Title: rCG_50095 (RCG50095), Rattus norvegicus

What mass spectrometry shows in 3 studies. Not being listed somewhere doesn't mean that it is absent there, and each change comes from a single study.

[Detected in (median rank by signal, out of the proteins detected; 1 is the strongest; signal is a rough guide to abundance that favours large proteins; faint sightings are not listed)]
- visual cortex [no. 710 of 1900 (1 study)]
- cardiomyocytes [no. 1900 of 4000 (1 study)]
- cardiomyocyte-neuron co-culture [no. 1600 of 2500 (1 study)]